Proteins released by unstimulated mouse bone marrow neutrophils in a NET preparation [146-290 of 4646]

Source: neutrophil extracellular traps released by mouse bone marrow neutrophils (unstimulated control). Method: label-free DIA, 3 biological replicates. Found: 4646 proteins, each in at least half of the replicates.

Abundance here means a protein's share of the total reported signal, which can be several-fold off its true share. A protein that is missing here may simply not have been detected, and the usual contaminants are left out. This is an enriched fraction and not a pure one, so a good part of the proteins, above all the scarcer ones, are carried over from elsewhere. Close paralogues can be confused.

rank	gene	description	amount (ppm)	usual_location
146	Mif	Macrophage migration inhibitory factor	910	secreted and cytoplasm
147	Lrg1	Leucine-rich HEV glycoprotein	910	
148	Hmgb1	High mobility group protein B1	890	nucleus and cytoplasm
149	Sod1	Superoxide dismutase [Cu-Zn]	880	cytoplasm and nucleus
150	Srsf1	Serine/arginine-rich splicing factor 1	880	cytoplasm and nucleus
151	Rpl22	Large ribosomal subunit protein eL22	870	cytoplasm
152	Hsp90aa1	Heat shock protein HSP 90-alpha	870	nucleus and cytoplasm
153	Pias4	E3 SUMO-protein ligase PIAS4	870	nucleus and pml body
154	Xdh	Xanthine dehydrogenase/oxidase	860	cytoplasm and peroxisome
155	Gsto1	Glutathione S-transferase omega-1	850	cytoplasm and cytosol
156	Hexb	Beta-hexosaminidase subunit beta	840	lysosome and cytoplasmic vesicle
157	Capzb	F-actin-capping protein subunit beta	840	cytoplasm and cytoskeleton
158	Adss1	Adenylosuccinate synthetase isozyme 1	840	cytoplasm and membrane
159	Rhoa	Transforming protein RhoA	840	cell membrane and cytoplasm
160	Pgp	Glycerol-3-phosphate phosphatase	830	
161	Ywhab	14-3-3 protein beta/alpha	820	cytoplasm and melanosome
162	Cd44	CD44 antigen	810	cell membrane and cell projection
163	Vasp	Vasodilator-stimulated phosphoprotein	800	cytoplasm and cytoskeleton
164	Cd177	CD177 antigen	800	cell membrane
165	Pdia3	Protein disulfide-isomerase A3	790	endoplasmic reticulum and melanosome
166	Krt19/Krt15/Krt14/…	Keratin, type I cytoskeletal 19	790	
167	Kctd12	BTB/POZ domain-containing protein KCTD12	780	presynaptic cell membrane and postsynaptic cell membrane
168	Rps28	Small ribosomal subunit protein eS28	770	cytoplasm and cytosol
169	Pebp1	Phosphatidylethanolamine-binding protein 1	770	cytoplasm
170	Idh1	Isocitrate dehydrogenase [NADP] cytoplasmic	770	cytoplasm and cytosol
171	Prdx1	Peroxiredoxin-1	770	cytoplasm
172	Pnkp	Bifunctional polynucleotide phosphatase/kinase	760	nucleus
173	Gdi2	Rab GDP dissociation inhibitor beta	750	cytoplasm and membrane
174	Rpl8	Large ribosomal subunit protein uL2	740	cytoplasm
175	Rpl14	Large ribosomal subunit protein eL14	740	cytoplasm
176	Gmfg	Glia maturation factor gamma	730	
177	Cyria/Cyrib	CYFIP-related Rac1 interactor A	730	membrane
178	Uba1	Ubiquitin-like modifier-activating enzyme 1	730	cytoplasm and mitochondrion
179	Camp	Cathelicidin antimicrobial peptide	720	secreted and vesicle
180	Glrx	Glutaredoxin-1	720	cytoplasm
181	Msra	Mitochondrial peptide methionine sulfoxide reductase	710	mitochondrion and cytoplasm
182	Plbd1	Phospholipase B-like 1	700	lysosome
183	Rpl7	Large ribosomal subunit protein uL30	700	cytoplasm
184	Eif4a2/Eif4a1	Eukaryotic initiation factor 4A-II	700	
185	Mmp8	Neutrophil collagenase	700	cytoplasmic granule and secreted
186	Tuba1b/Tuba1a/Tuba1c	Tubulin alpha-1B chain	700	cytoplasm and cytoskeleton
187	Gca	Grancalcin	690	cytoplasm and cytoplasmic granule membrane
188	Snrpd3	Small nuclear ribonucleoprotein Sm D3	690	cytoplasm and cytosol
189	Rbm3	RNA-binding protein 3	690	nucleus and cytoplasm
190	Calr	Calreticulin	690	endoplasmic reticulum and cytoplasm
191	Ear6	Ear6 protein	680	
192	Psmb2	Proteasome subunit beta type-2	670	cytoplasm and nucleus
193	Pabpc1	Polyadenylate-binding protein 1	670	cytoplasm and stress granule
194	Itgb2	Integrin beta-2	660	cell membrane and membrane raft
195	Pcbp1	Poly(rC)-binding protein 1	660	nucleus and cytoplasm
196	Mdh2	Malate dehydrogenase, mitochondrial	660	mitochondrion
197	Akr1b1	Aldo-keto reductase family 1 member B1	650	cytoplasm
198	Ppp1ca/Ppp1cb/Ppp1cc	Serine/threonine-protein phosphatase PP1-alpha catalytic subunit	640	cytoplasm and nucleus
199	Ptgr1	Prostaglandin reductase 1	640	cytoplasm
200	Capza1	F-actin-capping protein subunit alpha-1	630	cytoplasm and cytoskeleton
201	Gna13	Guanine nucleotide-binding protein subunit alpha-13	630	membrane and melanosome
202	Rps4x	Small ribosomal subunit protein eS4	630	cytoplasm and nucleus
203	Arf1/Arf2	ADP-ribosylation factor 1	630	Golgi and synapse
204	Rnpep	Aminopeptidase B	630	secreted
205	Samhd1	Deoxynucleoside triphosphate triphosphohydrolase SAMHD1	630	nucleus and chromosome
206	Dars1	Aspartate--tRNA ligase, cytoplasmic	630	cytoplasm
207	Ncf4	Neutrophil cytosol factor 4	630	cytoplasm and cytosol
208	Rpl3	Large ribosomal subunit protein uL3	620	nucleus and nucleolus
209	Ran	GTP-binding nuclear protein Ran	620	nucleus and cytoplasm
210	Snrpb	Small nuclear ribonucleoprotein-associated protein B	620	cytoplasm and cytosol
211	Srsf7	Serine/arginine-rich splicing factor 7	610	nucleus and cytoplasm
212	Pa2g4	Proliferation-associated protein 2G4	610	cytoplasm and nucleus
213	Ppp2r1a	Serine/threonine-protein phosphatase 2A 65 kDa regulatory subunit A alpha isoform	590	cytoplasm and nucleus
214	Rpl6	Large ribosomal subunit protein eL6	590	cytoplasm and cytosol
215	Rpl30	Large ribosomal subunit protein eL30	590	cytoplasm
216	Rps14	Small ribosomal subunit protein uS11	590	cytoplasm and nucleus
217	Cstdc4	Cystatin domain containing 4	590	
218	Psma1	Proteasome subunit alpha type-1	590	cytoplasm and nucleus
219	Hnrnpu	Heterogeneous nuclear ribonucleoprotein U	580	nucleus and chromosome
220	Zyx	Zyxin	580	cytoplasm and cytoskeleton
221	Ywhaq	14-3-3 protein theta	580	cytoplasm
222	Padi4	Protein-arginine deiminase type-4	570	cytoplasm and nucleus
223	Sub1	Activated RNA polymerase II transcriptional coactivator p15	560	nucleus
224	Sumo2	Small ubiquitin-related modifier 2	560	nucleus and pml body
225	Cybb	NADPH oxidase 2	560	cell membrane
226	Tmsb10	Thymosin beta-10	560	cytoplasm and cytoskeleton
227	Aprt	Adenine phosphoribosyltransferase	550	cytoplasm
228	Prdx2	Peroxiredoxin-2	540	cytoplasm
229	Park7	Parkinson disease protein 7 homolog	540	cell membrane and cytoplasm
230	Chi3l1	Chitinase-3-like protein 1	530	secreted and extracellular space
231	Got1	Aspartate aminotransferase, cytoplasmic	530	cytoplasm
232	Capn1	Calpain-1 catalytic subunit	530	cytoplasm and cell membrane
233	Lbr	Delta(14)-sterol reductase LBR	530	nucleus and cytoplasm
234	Coro1b	Coronin-1B	520	cytoplasm and cytoskeleton
235	Eef1g	Elongation factor 1-gamma	520	
236	Elavl1	ELAV-like protein 1	510	cytoplasm and nucleus
237	Ctsb	Cathepsin B	510	lysosome and melanosome
238	Coro7	Coronin-7	500	Golgi and cytoplasmic vesicle
239	Hnrnpl	Heterogeneous nuclear ribonucleoprotein L	500	nucleus and nucleoplasm
240	Snrpe	Small nuclear ribonucleoprotein E	500	cytoplasm and cytosol
241	Actn4	Alpha-actinin-4	490	nucleus and cytoplasm
242	Rps6	Small ribosomal subunit protein eS6	490	cytoplasm and nucleus
243	Uap1l1	UDP-N-acetylhexosamine pyrophosphorylase-like protein 1	490	
244	Rnh1	Ribonuclease inhibitor	490	cytoplasm and nucleus
245	Rab7a	Ras-related protein Rab-7a	490	cytoplasmic vesicle and phagosome membrane
246	Bin2	Bridging integrator 2	480	cytoplasm and cell projection
247	Rpl28	Large ribosomal subunit protein eL28	480	cytoplasm
248	Rpl7a	Large ribosomal subunit protein eL8	480	cytoplasm
249	Ptma	Prothymosin alpha	480	nucleus
250	Rcc2	Protein RCC2	480	nucleus and nucleolus
251	Eef1d	Elongation factor 1-delta	470	nucleus
252	Vps35	Vacuolar protein sorting-associated protein 35	470	cytoplasm and membrane
253	Grb2	Growth factor receptor-bound protein 2	460	nucleus and cytoplasm
254	Impa1	Inositol monophosphatase 1	460	cytoplasm
255	Copa	Coatomer subunit alpha	460	cytoplasm and Golgi
256	Hnrnpf	Heterogeneous nuclear ribonucleoprotein F	460	nucleus and nucleoplasm
257	Acot7	Cytosolic acyl coenzyme A thioester hydrolase	460	cytoplasm and cytosol
258	S100a13	Protein S100-A13	460	cytoplasm and secreted
259	Tpt1	Translationally-controlled tumor protein	460	cytoplasm
260	Ctsz	Cathepsin Z	460	lysosome
261	Grn	Progranulin	450	secreted and lysosome
262	Ptprc	Receptor-type tyrosine-protein phosphatase C	450	cell membrane and membrane raft
263	Prdx4	Peroxiredoxin-4	450	cytoplasm and endoplasmic reticulum
264	P4hb	Protein disulfide-isomerase	450	endoplasmic reticulum and melanosome
265	Calm3	Calmodulin-3	450	cytoplasm and cytoskeleton
266	Ezr	Ezrin	450	apical cell membrane and cell projection
267	Rps25	Small ribosomal subunit protein eS25	450	cytoplasm
268	Ppp2r5c	Serine/threonine-protein phosphatase 2A 56 kDa regulatory subunit gamma isoform	450	nucleus and chromosome
269	Phgdh	D-3-phosphoglycerate dehydrogenase	440	
270	Ptbp1	Polypyrimidine tract-binding protein 1	440	nucleus
271	Psma3	Proteasome subunit alpha type-3	440	cytoplasm and nucleus
272	Rpl19	Large ribosomal subunit protein eL19	440	cytoplasm
273	Ppp3ca	Protein phosphatase 3 catalytic subunit alpha	440	cytoplasm and cell membrane
274	Gpx4	Phospholipid hydroperoxide glutathione peroxidase GPX4	430	mitochondrion and cytoplasm
275	Cnn2	Calponin-2	430	
276	Ppbp	Chemokine subfamily B Cys-X-Cys	430	
277	Dbnl	Drebrin-like protein	420	cytoplasm and cytoskeleton
278	Gyg1	Glycogenin-1	420	cytoplasm and nucleus
279	Hint1	Adenosine 5'-monophosphoramidase HINT1	420	cytoplasm and nucleus
280	Nhsl2	NHS-like protein 2	420	
281	Rab1b	Ras-related protein Rab-1B	420	cytoplasm and membrane
282	Capza2	F-actin-capping protein subunit alpha-2	420	
283	Cct7	T-complex protein 1 subunit eta	410	cytoplasm
284	Hnrnpm	Heterogeneous nuclear ribonucleoprotein M	410	nucleus
285	Rpl27	Large ribosomal subunit protein eL27	410	cytoplasm and cytosol
286	Psmb6	Proteasome subunit beta type-6	410	cytoplasm and nucleus
287	Lgals1	Galectin-1	400	secreted and extracellular space
288	Rbbp4/Rbbp7	Histone-binding protein RBBP4	400	nucleus and chromosome
289	Hexa	Beta-hexosaminidase subunit alpha	400	lysosome
290	Cndp2	Cytosolic non-specific dipeptidase	400	cytoplasm